== Proteins in immunodepleted blood plasma of control male Sprague Dawley rats at postnatal day 100 ==

This is blood plasma from untreated adult male Sprague Dawley rats at postnatal day 100, the control group for a rat model of chronic prostate inflammation. The most abundant plasma proteins were first removed by affinity depletion. The remaining proteins were identified and quantified by label-free LC-MS/MS.

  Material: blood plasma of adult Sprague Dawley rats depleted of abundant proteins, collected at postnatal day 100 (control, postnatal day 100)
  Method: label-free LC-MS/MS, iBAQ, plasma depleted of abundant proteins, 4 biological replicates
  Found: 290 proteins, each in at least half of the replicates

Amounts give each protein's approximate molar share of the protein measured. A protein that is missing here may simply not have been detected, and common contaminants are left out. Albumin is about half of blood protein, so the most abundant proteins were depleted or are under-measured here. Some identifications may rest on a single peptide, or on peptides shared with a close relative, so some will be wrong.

gene or accession,protein id,protein name,abundance (%),seen in
Alb,P02770,Albumin,10,4/4
A1i3,P14046,Alpha-1-inhibitor 3,4.6,4/4
LOC297568,A0A0G2K926,Murinoglobulin-1,4.2,4/4
Mug1,D4A6E3,Murinoglobulin-1,3.8,4/4
Mug2,M0R5V7,Murinoglobulin-2,3.6,4/4
Mug2,Q6IE52,Murinoglobulin-2,3.3,4/4
G3V9J1,G3V9J1,Uncharacterized protein,2.2,4/4
Ahsg,P24090,Alpha-2-HS-glycoprotein,2.2,4/4
Apoe,P02650,Apolipoprotein E,1.8,4/4
Q65ZS7,Q65ZS7,Rat apolipoprotein E protein,1.8,4/4
A1m,Q63041,Alpha-1-macroglobulin,1.7,4/4
Q9JMK6,Q9JMK6,TED_complement domain-containing protein,1.7,4/4
Q9ERD1,Q9ERD1,Clusterin,1.5,4/4
P09005,P09005,Serine protease inhibitor 2.1,1.5,4/4
Serpina3c,A0A0G2JSK1,"Serine (or cysteine) proteinase inhibitor, clade A, member 3C",1.5,4/4
Serpina3k,P05545,Serine protease inhibitor A3K,1.5,4/4
Tf,P12346,Serotransferrin,1.5,4/4
LOC299282,A0A0G2JXK5,Serine protease inhibitor A3N,1.2,4/4
Serpina3l,P05544,Serine protease inhibitor A3L,1.2,4/4
Fga,A1L114,Fga protein,1.2,4/4
Tf,A0A0G2QC06,Serotransferrin,1,4/4
ENSRNOG00000062976,F1LYU3,Ig-like domain-containing protein,0.84,4/4
A0A0G2K3A6,A0A0G2K3A6,Ig-like domain-containing protein,0.84,4/4
F1M0H4,F1M0H4,Ig-like domain-containing protein,0.84,4/4
D3ZE00,D3ZE00,Ig-like domain-containing protein,0.84,4/4
C3,M0RBJ7,Complement C3,0.83,4/4
LOC299282,F1LM05,Serine protease inhibitor A3N,0.79,4/4
Gc,Q68FY4,Group specific component,0.77,4/4
Gc,P04276,Vitamin D-binding protein,0.76,4/4
Apoa1,P04639,Apolipoprotein A-I,0.75,4/4
Hpx,P20059,Hemopexin,0.75,4/4
Clu,G3V836,Clusterin,0.74,4/4
A0A0G2K290,A0A0G2K290,Ig-like domain-containing protein,0.7,4/4
D3ZJW6,D3ZJW6,,0.7,4/4
A0A0G2JWW4,A0A0G2JWW4,Ig-like domain-containing protein,0.7,4/4
M0R5S4,M0R5S4,Ig-like domain-containing protein,0.7,4/4
A0A0G2JUY4,A0A0G2JUY4,Ig-like domain-containing protein,0.7,4/4
A0A0G2JYX2,A0A0G2JYX2,Ig-like domain-containing protein,0.7,4/4
A0A0G2K304,A0A0G2K304,Ig-like domain-containing protein,0.7,4/4
M0R8Q9,M0R8Q9,Ig-like domain-containing protein,0.7,4/4
M0RBL2,M0RBL2,Ig-like domain-containing protein,0.7,4/4
A0A0G2K473,A0A0G2K473,Ig-like domain-containing protein,0.7,4/4
A0A0G2K4A4,A0A0G2K4A4,Ig-like domain-containing protein,0.7,4/4
D4A3D1,D4A3D1,Ig-like domain-containing protein,0.7,3/4
F1LXY6,F1LXY6,Ig-like domain-containing protein,0.7,3/4
F8SQR6,F8SQR6,Immunglobulin heavy chain variable region,0.7,3/4
A0A0G2K7S9,A0A0G2K7S9,Ig-like domain-containing protein,0.7,3/4
F1M3H2,F1M3H2,Ig-like domain-containing protein,0.7,3/4
M0RDF2,M0RDF2,Ig-like domain-containing protein,0.7,3/4
AABR07065782.1,F1LWD0,Ig-like domain-containing protein,0.7,3/4
Ttr,P02767,Transthyretin,0.65,4/4
AABR07065814.2,F1LZ11,Ig-like domain-containing protein,0.61,4/4
A0A0G2K758,A0A0G2K758,Ig-like domain-containing protein,0.6,4/4
A0A0G2K4I8,A0A0G2K4I8,Ig-like domain-containing protein,0.6,3/4
ENSRNOG00000066380,A0A0G2K828,Ig-like domain-containing protein,0.6,3/4
M0R845,M0R845,Ig-like domain-containing protein,0.6,3/4
ENSRNOG00000066892,F1M0U4,Ig-like domain-containing protein,0.6,3/4
M0RDR6,M0RDR6,Ig-like domain-containing protein,0.6,3/4
ENSRNOG00000068413,A0A0G2K0W7,Ig-like domain-containing protein,0.6,3/4
F1M4R1,F1M4R1,Ig-like domain-containing protein,0.6,3/4
A0A0G2JT95,A0A0G2JT95,Ig-like domain-containing protein,0.53,4/4
A0A0G2JZL1,A0A0G2JZL1,Ig-like domain-containing protein,0.52,3/4
F1LT85,F1LT85,Ig-like domain-containing protein,0.52,3/4
ENSRNOG00000068908,F1M3X3,Ig-like domain-containing protein,0.52,3/4
Fgb,P14480,Fibrinogen beta chain,0.47,4/4
Serpina1,P17475,Alpha-1-antiproteinase,0.46,4/4
Hba1,P01946,Hemoglobin subunit alpha-1/2,0.44,3/4
Hba-a2,A0A0G2JSV6,Globin c2,0.42,3/4
LOC367586,Q5M7V3,LOC367586 protein,0.42,4/4
Igg-2a,P20760,Ig gamma-2A chain C region,0.4,4/4
Fetub,Q9QX79,Fetuin-B,0.38,4/4
Apoc3,A0A0G2K8Q1,Apolipoprotein C-III,0.38,4/4
Itih4,Q5EBC0,"Inter alpha-trypsin inhibitor, heavy chain 4",0.34,4/4
Hbb,A0A0G2JSW3,Globin a4,0.31,3/4
Hbb,P02091,Hemoglobin subunit beta-1,0.31,3/4
sap,H6X321,Pentaxin,0.31,4/4
Q63030,Q63030,Rat alpha-smooth muscle actin mRNA,0.3,4/4
Serpina3m,F1LR92,Serine protease inhibitor A3M,0.3,4/4
Cfb,Q6MG74,"B-factor, properdin",0.29,4/4
LOC100909605,F1M8F5,Serine protease inhibitor A3F-like,0.26,4/4
Cops5,Q4KM69,"COP9 (Constitutive photomorphogenic) homolog, subunit 5 (Arabidopsis thaliana)",0.26,4/4
Apcs,P23680,Serum amyloid P-component,0.26,4/4
crp,H6X2X0,Pentaxin,0.25,3/4
Ighm,A0A0G2K9Y0,Immunoglobulin heavy constant mu,0.25,4/4
Serpina3n,P09006,Serine protease inhibitor A3N,0.24,4/4
Saa4,Q5M878,Serum amyloid A protein,0.24,4/4
Kng2,Q5PQU1,Kininogen 1,0.24,4/4
Ighg,Q4VBH1,Ighg protein,0.24,4/4
Fgg,P02680,Fibrinogen gamma chain,0.23,4/4
Gsn,Q68FP1,Gelsolin,0.23,4/4
Q5D1M8,Q5D1M8,Alpha 2 macroglobulin cardiac isoform,0.21,4/4
E0A3N4,E0A3N4,Serpina3n-like protein,0.21,4/4
Apoa4,P02651,Apolipoprotein A-IV,0.2,4/4
Q5FX35,Q5FX35,Alpha 2 macroglobulin cardiac isoform,0.2,4/4
P08932,P08932,T-kininogen 2,0.2,4/4
Kng1,F7EUK4,Kininogen-1,0.2,4/4
Itih3,D3ZBS2,Inter-alpha-trypsin inhibitor heavy chain H3,0.19,4/4
Plg,Q01177,Plasminogen,0.19,4/4
Apoc3,P06759,Apolipoprotein C-III,0.19,4/4
Q63581,Q63581,Cystatin kininogen-type domain-containing protein,0.18,4/4
Map1,P01048,T-kininogen 1,0.18,4/4
Cfb,A0A0U1RRP9,Complement factor B,0.17,4/4
Cp,G3V7K3,Ceruloplasmin,0.17,4/4
C4a,A0A0G2JV52,Complement C4A,0.16,4/4
Clu,A0A0G2KB42,Clusterin,0.15,4/4
Kng1,A0A0G2KA54,Kininogen-1,0.15,4/4
LOC103689965,F1LNM4,Complement C4-like,0.14,4/4
Apoh,P26644,Beta-2-glycoprotein 1,0.14,4/4
C4a,Q6MG79,"Complement component 4, gene 1",0.14,4/4
C4,P08649,Complement C4,0.14,4/4
LOC103689965,A0A0G2JW12,Complement C4-like,0.14,4/4
C4b,Q6MG90,Complement C4B (Chido blood group),0.14,4/4
Hrg,A0A0G2K9Y5,Histidine-rich glycoprotein,0.13,4/4
Apoh,Q5I0M1,Apolipoprotein H,0.13,4/4
A2m,P06238,Alpha-2-macroglobulin,0.11,4/4
Itih2,D3ZFH5,Inter-alpha-trypsin inhibitor heavy chain 2,0.099,4/4
LOC286987,Q64599,Hemiferrin,0.099,4/4
Tcaim,P0DKR2,"T-cell activation inhibitor, mitochondrial",0.096,4/4
Ces1c,P10959,Carboxylesterase 1C,0.089,4/4
Kng2l1,Q5M8A0,Kng2 protein,0.089,4/4
Serpinf2,Q68FT8,"RCG33981, isoform CRA_a",0.088,4/4
Afm,Q5BJP7,Afm protein,0.085,4/4
Vtn,Q62905,Vitronectin,0.085,4/4
Hp,A0A0H2UHM3,Haptoglobin,0.082,4/4
Serpinc1,Q5M7T5,"Serine (Or cysteine) peptidase inhibitor, clade C (Antithrombin), member 1",0.078,4/4
Apoc2,G3V8D4,Apolipoprotein C-II,0.076,4/4
Apoc1,P19939,Apolipoprotein C-I,0.072,3/4
Q6LE95,Q6LE95,Kininogen,0.07,3/4
P11517,P11517,Hemoglobin subunit beta-2,0.066,3/4
Hbb-b1,A0A0G2JTW9,Beta globin minor gene,0.065,2/4
Hbb-b1,Q6PDU6,Beta-glo,0.065,2/4
Q63011,Q63011,Zero beta-globin,0.065,2/4
0 beta-2 globin,Q62670,0 beta-2 globin,0.065,2/4
LOC103694855,Q62669,Globin a1,0.065,2/4
Pacs1,F1LPG3,Phosphofurin acidic cluster sorting protein 1,0.063,4/4
C4bpa,A9CME3,"Complement component 4 binding protein, alpha",0.062,4/4
Mbl1,P19999,Mannose-binding protein A,0.06,3/4
RGD1306474,D4A0W2,Lysozyme f1,0.059,3/4
Alpl,P08289,"Alkaline phosphatase, tissue-nonspecific isozyme",0.058,4/4
Alpl,A0A0G2K0X8,Alkaline phosphatase,0.058,4/4
Cfh,Q5XJW6,Cfh protein,0.057,4/4
Cfi,Q9WUW3,Complement factor I,0.056,4/4
Ak9,F1M632,Adenylate kinase 9,0.055,4/4
Itih1,B2RYM3,"Inter-alpha trypsin inhibitor, heavy chain 1",0.051,4/4
LOC501233,A0A0G2K9Y7,Carboxylic ester hydrolase,0.051,4/4
Actg1,P63259,"Actin, cytoplasmic 2",0.047,4/4
Acta2,P62738,"Actin, aortic smooth muscle",0.046,4/4
Actg2,P63269,"Actin, gamma-enteric smooth muscle",0.046,4/4
Acta1,P68136,"Actin, alpha skeletal muscle",0.046,4/4
Actc1,P68035,"Actin, alpha cardiac muscle 1",0.046,4/4
Agt,P01015,Angiotensinogen,0.044,4/4
Serpina6,P31211,Corticosteroid-binding globulin,0.043,4/4
CERP,F2YBS8,Ceruloplasmin,0.043,3/4
Fmo4,Q8K4B7,Dimethylaniline monooxygenase [N-oxide-forming] 4,0.043,4/4
Crp,A0A0G2K8V5,C-reactive protein,0.042,3/4
P01836,P01836,"Ig kappa chain C region, A allele",0.041,2/4
Igh-1a,P20761,Ig gamma-2B chain C region,0.041,4/4
Rbp4,P04916,Retinol-binding protein 4,0.037,4/4
Fn1,F1LST1,Fibronectin,0.037,4/4
LOC498793,Q498S9,LOC498793 protein,0.036,4/4
Il17rb,B5DF15,Interleukin 17 receptor B,0.035,3/4
Fam83h,D3ZRK0,"Family with sequence similarity 83, member H",0.035,4/4
F5,A0A0G2K3W2,Coagulation factor V,0.027,3/4
Kngk,O09016,K-kininogen,0.026,4/4
F5,A0A0G2JXI1,Coagulation factor V,0.026,3/4
Gpx3,A0A0G2K531,Glutathione peroxidase,0.025,4/4
F2,P18292,Prothrombin,0.025,4/4
Orm1,P02764,Alpha-1-acid glycoprotein,0.025,4/4
Serpina4,P97569,Kallistatin,0.024,4/4
P20759,P20759,Ig gamma-1 chain C region,0.024,4/4
Ces1d,A0A0G2JY66,Carboxylic ester hydrolase,0.023,4/4
Ces1d,A0A0G2K3Z4,Carboxylic ester hydrolase,0.023,4/4
Tbx19,D3Z977,T-box 19 (Predicted),0.023,4/4
Ighm,F1LN61,Immunoglobulin heavy constant mu,0.022,4/4
Ambp,Q64240,Protein AMBP,0.02,4/4
Calm1,P0DP29,Calmodulin-1,0.02,2/4
Tpm4,A0A0G2K2G8,Tropomyosin alpha-4 chain,0.019,3/4
Calm2,D4ABV5,Calmodulin-2,0.018,2/4
Tnnc2,Q304F3,"Troponin C, skeletal muscle",0.018,2/4
B2m,P07151,Beta-2-microglobulin,0.018,2/4
Tex22,D3ZKV6,Testis expressed 22,0.018,3/4
Proc,P31394,Vitamin K-dependent protein C,0.017,3/4
Azgp1,Q63678,Zinc-alpha-2-glycoprotein,0.017,4/4
Azgp1,Q3B8R6,"Alpha-2-glycoprotein 1, zinc",0.017,4/4
Apom,P14630,Apolipoprotein M,0.016,3/4
Lsm4,D4A2C6,U6 snRNA-associated Sm-like protein LSm4,0.016,4/4
Apob,F1M6Z1,Apolipoprotein B-100,0.014,4/4
Serpina7,A0A1W2Q6F2,Thyroxine-binding globulin,0.013,4/4
Cpn1,Q9EQV8,Carboxypeptidase N catalytic chain,0.013,4/4
LOC100361907,Q5FVP9,Cfh protein,0.012,4/4
Cfhr4,G3V7P5,Complement factor H-related 4,0.011,4/4
Scin,E9PU64,Scinderin,0.011,4/4
Aplp2,M0RDX2,Amyloid-like protein 2,0.011,3/4
Icoslg,F1LVL2,Inducible T-cell co-stimulator ligand,0.011,3/4
M0R3Y4,M0R3Y4,Ig-like domain-containing protein,0.011,2/4
Meltf,D4ADK7,Antigen p97 (Melanoma associated) identified by monoclonal antibodies 133.2 and 96.5 (Predicted),0.01,4/4
RGD1564614,A0A0G2K975,Similar to complement factor H-related protein,0.01,4/4
Cylc2,F1M4Q1,Cylicin_N domain-containing protein,0.0096,4/4
Ccdc184,Q4V8F1,Coiled-coil domain-containing protein 184,0.0093,2/4
F12,D3ZTE0,Coagulation factor XII,0.0093,4/4
LOC501233,F1LQJ4,Carboxylesterase 1F,0.0087,4/4
C8g,D3ZPI8,Complement C8 gamma chain,0.0084,4/4
M0R5A0,M0R5A0,Ig-like domain-containing protein,0.008,2/4
M0RDW9,M0RDW9,Ig-like domain-containing protein,0.008,2/4
A0A0G2K3L1,A0A0G2K3L1,Ig-like domain-containing protein,0.008,2/4
A0A0G2K8C3,A0A0G2K8C3,Ig-like domain-containing protein,0.008,2/4
A0A0G2K8P1,A0A0G2K8P1,Ig-like domain-containing protein,0.008,2/4
A0A0G2JTJ7,A0A0G2JTJ7,Ig-like domain-containing protein,0.008,2/4
M0RCC9,M0RCC9,Ig-like domain-containing protein,0.008,2/4
M0RCK5,M0RCK5,Ig-like domain-containing protein,0.008,2/4
LOC500183,Q4KM66,LOC500183 protein,0.0078,2/4
Abcb9,Q9QYJ4,ABC-type oligopeptide transporter ABCB9,0.0078,2/4
Ecm1,Q62894,Extracellular matrix protein 1,0.0074,4/4
RGD1309362,Q4V797,Interferon-gamma-inducible GTPase Ifgga1 protein,0.0073,4/4
LOC103694226,J7PDL5,Interferon-gamma-inducible GTPase Ifgga2 protein,0.0072,4/4
Ces1e,Q63108,Carboxylesterase 1E,0.007,4/4
Cfhr1,Q5I0M3,Complement component factor h-like 1,0.0065,2/4
il1r-ac,Q76LI3,Interleukin-1 receptor accessory protein,0.0063,2/4
Gsto1,A0A096MJ04,"Glutathione S-transferase omega 1, isoform CRA_a",0.0063,3/4
Ces1f,F1LLV6,Carboxylic ester hydrolase,0.006,4/4
Q63010,Q63010,Liver carboxylesterase B-1,0.006,4/4
Ces1f,M0R7R1,Carboxylic ester hydrolase,0.006,4/4
A0A0G2K2D9,A0A0G2K2D9,Ig-like domain-containing protein,0.006,2/4
A0A0G2JXP0,A0A0G2JXP0,Ig-like domain-containing protein,0.006,2/4
Gsto1,Q9Z339,Glutathione S-transferase omega-1,0.0058,3/4
Spp2,A0A0G2K9X1,Secreted phosphoprotein 24,0.0058,3/4
F13a1,O08619,Coagulation factor XIII A chain,0.0056,4/4
Get4,F1LXF5,Guided entry of tail-anchored proteins factor 4,0.0054,3/4
O88292,O88292,Protein C inhibitor,0.0052,2/4
Serpina5,Q66HL5,"Serine (Or cysteine) peptidase inhibitor, clade A, member 5",0.0052,2/4
Q6TXE2,Q6TXE2,LINE-1 retrotransposable element ORF1 protein,0.0052,4/4
A1Z0K8,A1Z0K8,Beta-actin,0.0052,3/4
C8b,P55314,Complement component C8 beta chain,0.0049,3/4
M0R585,M0R585,Ig-like domain-containing protein,0.0048,2/4
M0R3Q0,M0R3Q0,Ig-like domain-containing protein,0.0048,2/4
M0R9S8,M0R9S8,Ig-like domain-containing protein,0.0048,2/4
M0RDF0,M0RDF0,Ig-like domain-containing protein,0.0048,2/4
Cpq,Q6IRK9,Carboxypeptidase Q,0.0047,3/4
Q99NC6,Q99NC6,Beta-actin FE-3,0.0045,2/4
Sod3,Q08420,Extracellular superoxide dismutase [Cu-Zn],0.0044,4/4
C2,Q8CIP8,Complement component C2,0.0038,4/4
Sacs,D4A1D3,Sacsin molecular chaperone,0.0037,4/4
Uty,C9WPN3,[histone H3]-trimethyl-L-lysine(27) demethylase,0.0035,2/4
Cpb2,Q9EQV9,Carboxypeptidase B2,0.0034,3/4
Q9JLX9,Q9JLX9,Beta actin,0.0034,2/4
Il1rap,Q4V8K9,Il1rap protein,0.0033,2/4
Pros1,P53813,Vitamin K-dependent protein S,0.0033,4/4
Atp2c2,A0A0G2JZ57,Calcium-transporting ATPase,0.0033,2/4
Serping1,Q6P734,Plasma protease C1 inhibitor,0.0032,3/4
C1r,Q4G030,C1r protein,0.0029,2/4
Atp2c2,M0RAF9,Calcium-transporting ATPase,0.0029,2/4
Klkb1,P14272,Plasma kallikrein,0.0029,4/4
Klkb1,Q5FVS2,"Kallikrein B, plasma 1",0.0029,4/4
Gpld1,G3V8B1,"Glycosylphosphatidylinositol specific phospholipase D1, isoform CRA_a",0.0027,3/4
Cpn2,B1H247,Carboxypeptidase N subunit 2,0.0026,3/4
Znf513,Q5FWU5,Zinc finger protein 513,0.0025,2/4
C5,P08650,Complement C5,0.0024,4/4
C9,Q62930,Complement component C9,0.0023,3/4
Mtmr6,A0A0G2JXT6,"Phosphatidylinositol-3,5-bisphosphate 3-phosphatase MTMR6",0.0021,2/4
Inhca,Q6QI47,LRRGT00161,0.0021,3/4
Serpind1,Q64268,Heparin cofactor 2,0.0021,2/4
C1qc,A0A0H2UHK1,Complement C1q subcomponent subunit C,0.002,2/4
C1qc,P31722,Complement C1q subcomponent subunit C,0.002,2/4
Adib,A0A3B0IYY4,Adiponectin b,0.0019,2/4
Serpinf1,Q80ZA3,Alpha-2 antiplasmin,0.0019,2/4
P20762,P20762,Ig gamma-2C chain C region,0.0018,2/4
Slco1a6,Q9QYE2,Solute carrier organic anion transporter family member 1A6,0.0018,2/4
Trank1,D3ZSG2,Tetratricopeptide repeat and ankyrin repeat-containing 1,0.0016,3/4
Hbe1,O88752,Epsilon 1 globin,0.0015,2/4
Pon1,P55159,Serum paraoxonase/arylesterase 1,0.0015,2/4
Igh-6,Q4QQW0,Igh-6 protein,0.0014,3/4
C1s,Q6P6T1,Complement C1s subcomponent,0.0014,3/4
Pnpt1,B1H2A4,Pnpt1 protein,0.0014,2/4
RGD1310507,A0A0G2K896,Similar to RIKEN cDNA 1300017J02,0.0014,3/4
Piga,D4AAY7,"Phosphatidylinositol glycan anchor biosynthesis, class A",0.0011,2/4
Lpin1,A0A0G2JW03,Lipin 1,0.0011,2/4
Lpin1,Q5XIM8,Lipin 1,0.0011,2/4
F13b,A0A0G2KAS2,Coagulation factor XIII B chain,0.00098,3/4
C6,Q811M5,Complement component C6,0.00092,3/4
C7,A0A0G2K7X7,Complement C7,0.00091,3/4
F13b,F6Q1N1,Coagulation factor XIII B chain,0.00088,3/4
C8a,D3ZWD6,Complement C8 alpha chain,0.00074,3/4
Heph,Q920H8,Hephaestin,0.00067,2/4
Vwa3a,F1M1K0,"RCG39867, isoform CRA_b",0.00066,2/4
Hephl1,A0A0G2K8Q3,Hephaestin-like 1,0.00062,2/4
LOC299567,Q5I0H8,LOC299567 protein,0.00057,2/4
Q7TP83,Q7TP83,Aa2-001,0.00052,2/4
Pglyrp2,M0R485,Peptidoglycan recognition protein 2,0.00045,2/4
Hivep3,D3ZRB5,Human immunodeficiency virus type I enhancer-binding protein 3,0.0002,2/4
Myo18b,M0R6Z9,Myosin XVIIIb,0.00017,2/4

Albumin tops the list, with many immunoglobulin variable-region entries sharing the same value further down. Both are targets of the depletion step, so their positions mostly reflect how completely the column removed them. Below albumin, the murinoglobulins, alpha-1-inhibitor 3 and serpin A3 proteins are the typical rat plasma proteinase inhibitors.